## pstB, Phosphate import ATP-binding protein PstB, Escherichia coli

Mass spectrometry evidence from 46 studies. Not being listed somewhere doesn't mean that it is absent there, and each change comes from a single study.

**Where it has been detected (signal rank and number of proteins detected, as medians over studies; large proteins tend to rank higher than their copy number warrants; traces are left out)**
- cultured cells (Escherichia coli with Escherichia virus T7) — no. 690 of 2700 (1 study)
- cultured cells (Escherichia coli with Escherichia phage hildybeyeler) — no. 700 of 2400 (1 study)
- cultured cells — no. 970 of 2000 (32 studies, middle half 780 to 1200)
- biofilm — no. 1200 of 2100 (2 studies, 1100 to 1200)

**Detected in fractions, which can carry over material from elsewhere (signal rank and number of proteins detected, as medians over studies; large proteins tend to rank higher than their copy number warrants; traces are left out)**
- cultured cells, protein aggregates — no. 120 of 2400 (1 study)
- cultured cells, membrane vesicles, gradient fraction 4 — no. 150 of 2000 (1 study)
- cultured cells, membrane vesicles, gradient fraction 5 — no. 150 of 2000 (1 study)
- cultured cells, membrane vesicles, gradient fraction 3 — no. 140 of 1600 (1 study)
- cultured cells, membrane vesicles, gradient fraction 6 — no. 190 of 2000 (1 study)
- cultured cells, membrane vesicles, gradient fraction 7 — no. 250 of 2000 (1 study)
- cultured cells, membranes — no. 250 of 1600 (2 studies, 210 to 290)
- cultured cells, membrane vesicles, gradient fraction 11 — no. 280 of 1900 (1 study)
- cultured cells, membrane vesicles, gradient fraction 8 — no. 320 of 2000 (1 study)
- cultured cells, 40S particles — no. 290 of 1000 (1 study)
- cultured cells, insoluble fraction — no. 470 of 2000 (2 studies, 460 to 470)

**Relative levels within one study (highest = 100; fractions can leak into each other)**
- fractions of cultured cells: membrane vesicles, gradient fraction 4 100, membrane vesicles, gradient fraction 3 93, membrane vesicles, gradient fraction 5 88, membrane vesicles, gradient fraction 6 71, down to membrane vesicles 39
- fractions of cultured cells: Tris/Triton X-100-soluble fraction 100, Tris/SDS-soluble fraction 41

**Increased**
- biofilms of Escherichia coli strain Ec223 | TMN vs water control | 2x (n=4)
- biofilms of Escherichia coli strain Ec775 | TMN vs water control | 1.6x (n=4)
- Escherichia coli K-12 MG1655 cells | L31 deletion vs wild type | 2.9x (n=3)
- Escherichia coli BW25113 cultures carrying the pMW118 vector | CP4-57 prophage deletion vs wild type, both with pMW118 vector | 1.6x (n=3)
- Escherichia coli W3110 Δrha cells carrying a rhamnose-inducible expression vector, grown in LB | periplasmic hGH production (DsbA signal peptide) vs empty vector | quantified only in DsbA-hGH (n=3)
- Escherichia coli W3110 Δrha cells carrying a rhamnose-inducible expression vector, grown in LB | periplasmic hGH production (Hbp signal peptide) vs empty vector | quantified only in Hbp-hGH (n=3)
- Escherichia coli W3110 Δrha cells carrying a rhamnose-inducible expression vector, grown in LB | periplasmic hGH production (OmpA signal peptide) vs empty vector | quantified only in OmpA-hGH (n=3)
- Escherichia coli K-12 cells growing in LB | 45 min outgrowth vs stationary phase (0 min) | 9.3x (n=2)
- Escherichia coli K-12 cells growing in LB | 90 min outgrowth vs stationary phase (0 min) | 5.5x (n=2)

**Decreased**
- uropathogenic Escherichia coli CFT073 cells grown in MOPS glucose minimal medium | fur ryhB double deletion vs wild type, anaerobic growth | 1.7x (n=3)
- Escherichia coli K-12 DH5α cells grown in M9LB medium | exponential phase vs lag phase | 1.5x (n=3)

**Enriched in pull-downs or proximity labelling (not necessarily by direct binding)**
- anti-FLAG pull-downs from Escherichia coli K12 lysate with TEV elution | RpoB-SPA pull-down vs untagged K12 mock pull-down | 14x (n=3, technical repeats)
- anti-FLAG pull-downs of peptidisc-reconstituted membrane proteome from Escherichia coli K-12 cells | PpiD-SPA pull-down vs control pull-down | 2.7x (n=6)
- soluble lysate of Escherichia coli on Ni-NTA columns | Resc4 pull-down vs column without bait | quantified only in Resc4 bait (n=2)

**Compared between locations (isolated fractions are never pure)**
- Escherichia coli K-12 MG1655 cells grown in LB to early stationary phase | Tris/Triton X-100-soluble fraction vs Tris-soluble fraction | quantified only in Triton-soluble (n=3)
- Escherichia coli K-12 MG1655 cells grown in LB to early stationary phase | Tris/SDS-soluble fraction vs Tris-soluble fraction | quantified only in SDS-soluble (n=3)